**UDP-glucuronosyltransferase (ugt-16), Caenorhabditis elegans**

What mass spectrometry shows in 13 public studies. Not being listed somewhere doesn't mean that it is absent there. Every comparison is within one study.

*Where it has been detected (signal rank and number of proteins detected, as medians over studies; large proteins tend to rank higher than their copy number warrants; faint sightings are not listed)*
- young adult — no. 1500 of 5200 (2 studies, 1300 to 1600)
- intestine — no. 1300 of 2100 (1 study)
- whole animal — no. 2800 of 5500 (2 studies, 2400 to 3100)
- whole body — no. 2800 of 5100 (4 studies, 2600 to 3200)
- whole organism — no. 3000 of 4900 (3 studies, 2200 to 3400)

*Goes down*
- whole L1 larvae of Caenorhabditis elegans lin-52(n771) mutants | UV-B (60 mJ/cm2, 6 h) vs mock treatment | 1.6x (n=5)

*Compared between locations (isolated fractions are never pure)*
- Caenorhabditis elegans | gonad vs intestine, single-worm tissue | quantified only in intestine, 1 worm (n=6)
- Caenorhabditis elegans | gonad vs intestine, tissue pooled from five worms | quantified only in intestine, 5 worms (n=4)
- Caenorhabditis elegans | gonad vs intestine | quantified only in intestine (n=3)